**Drosophila melanogaster Cpr76Bd Cuticular protein 76Bd, isoform C**

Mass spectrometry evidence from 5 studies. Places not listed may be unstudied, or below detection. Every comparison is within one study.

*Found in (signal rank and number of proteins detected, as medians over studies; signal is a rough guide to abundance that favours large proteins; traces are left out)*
- female reproductive tract — #560 of 1700 (1 study)
- head — #1500 of 5800 (2 studies, 140 to 2800)
- flight muscle — #1500 of 2200 (1 study)

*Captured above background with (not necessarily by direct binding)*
- Sickie co-immunoprecipitation vs mCherry control, in co-immunoprecipitates from Drosophila melanogaster tissue: quantified only in Sickie pull-down (n=3)